NAE 16:0

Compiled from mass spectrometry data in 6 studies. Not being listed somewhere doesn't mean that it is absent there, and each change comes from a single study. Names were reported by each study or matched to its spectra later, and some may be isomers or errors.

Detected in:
blood plasma (Homo sapiens)  3 studies
testis (Mus musculus)  1 study
blood serum (Mus musculus)  1 study
lung (Mus musculus)  1 study